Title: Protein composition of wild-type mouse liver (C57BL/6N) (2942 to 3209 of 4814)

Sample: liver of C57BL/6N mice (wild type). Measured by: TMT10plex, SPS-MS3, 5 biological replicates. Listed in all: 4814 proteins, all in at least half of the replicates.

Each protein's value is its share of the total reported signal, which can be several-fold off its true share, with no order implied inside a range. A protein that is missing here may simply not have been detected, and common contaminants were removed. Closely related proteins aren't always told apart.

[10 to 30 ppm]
* Abca8b
* Abcb7
* Abcb8
* Actl6a
* Add2
* Afg1l
* Akap8l
* Als2
* Ambp
* Anapc7
* Ankmy2
* Arfgef2
* Arhgap21
* Arhgef10l
* Atg7
* Aven
* Babam2
* Bad
* Bcar1
* Bcas3
* Becn1
* Bid
* Bloc1s5
* Bltp3b
* Brox
* Bud31
* Bzw2
* Cad
* Casc3
* Ccdc137
* Ccnt1
* Cdc42ep1
* Cdh5
* Cebpb
* Cebpz
* Chid1
* Chmp1b2
* Clec4g
* Cmah
* Col6a5
* Commd6
* Cox20
* Cpeb2
* Cradd
* Crtc3
* Ctsa
* Ctsc
* Cyfip1
* Cyp2a4
* Cyp3a41a
* Dcaf8
* Dcp1a
* Ddx18
* Ddx3y
* Dhrs3
* Dhx16
* Dlg3
* Dmap1
* Dnajb14
* Dnajb2
* Drg1
* Dtnbp1
* Dtymk
* Dynlrb1
* Eif3k
* Emc4
* Ero1a
* Esf1
* Esyt2
* Exoc1
* Faim
* Fam25a
* Fat1
* Fbxo6
* Fcgr2
* Fcgrt
* Fgf1
* Frmd4a
* Gfap
* Gfus
* Ggh
* Glrx2
* Gpalpp1
* Gpcpd1
* Grb7
* Grn
* Gtf2e2
* Gtf2f1
* Gtf3c2
* H2-T23
* Hdac6
* Hint3
* Homer1
* Hras
* Hsbp1
* Hsd3b7
* Iba57
* Ido2
* Igfbp4
* Il1rap
* Ints12
* Itgav
* Itpr1
* Iws1
* L3hypdh
* Larp1b
* Ldah
* Lgalsl
* Limd1
* Llgl2
* Lmf1
* Lpin2
* Lrrc40
* Lyplal1
* Macroh2a2
* Magt1
* Map2k6
* Mcc
* Memo1
* Mettl27
* Mfn2
* Mgam
* Mindy1
* Mkrn2
* Mlxipl
* Mmgt1
* Mrpl23
* Mrpl48
* Mrpl50
* Mrpl55
* Mrps10
* Mrtfb
* Msr1
* Mup17
* N4bp2
* Naa30
* Nab2
* Nat10
* Nat9
* Nav2
* Ncstn
* Ndufaf7
* Ndufb2
* Nectin1
* Nedd4l
* Nelfe
* Nes
* Nob1
* Nos1ap
* Nr3c1
* Nt5e
* Nudt19
* Nutf2
* Oard1
* Odr4
* Osbpl9
* Otud6b
* P01638 (Ig kappa chain V-V region L6)
* P10404 (MLV-related proviral Env polyprotein)
* Pafah2
* Pak1ip1
* Pals1
* Parp3
* Patj
* Paxx
* Pctp
* Pef1
* Phf5a
* Pih1d1
* Pla2g12b
* Pla2g15
* Pom121
* Ppan
* Ppih
* Ppp6c
* Prcp
* Prkab1
* Prkaca
* Prmt5
* Psmg1
* Q3TQI7 (Splicing factor C9orf78 homolog)
* Rab5b
* Rab9a
* Rabggta
* Rbm33
* Rbm34
* Rbm8a
* Rcor1
* Repin1
* Rex1bd
* Rheb
* Riox1
* Ripk1
* Rpe
* Rrp15
* Sat2
* Sbf1
* Scyl2
* Sec61a1
* Sel1l
* Septin4
* Setd2
* Sf3b6
* Sfswap
* Sfxn2
* Sik3
* Slc25a21
* Slc38a3
* Snrnp35
* Snrnp40
* Soat2
* Spg7
* Spin1
* Stam2
* Stim2
* Stt3a
* Stx4
* Stx8
* Sympk
* Taf4
* Tapbp
* Tars3
* Tbcc
* Tcf25
* Tdrd3
* Tfr2
* Timm10b
* Timm23
* Tinagl1
* Tiprl
* Tmem109
* Tmtc3
* Tmx1
* Tnrc18
* Tom1l1
* Tomm40
* Tox4
* Tpd52l1
* Tppp
* Trabd
* Trafd1
* Trim14
* Trim56
* Tsn
* Tysnd1
* Uba7
* Ubqln4
* Ubr5
* Use1
* Vamp3
* Vars2
* Vps29
* Wapl
* Wdr13
* Wdr44
* Wdr5
* Wdr91
* Wipf2
* Wiz
* Wrnip1
* Wwp2
* Ythdc1
* Zmpste24
* Znf207
* Znf385a
* Znf654
* Znrd2
* Zw10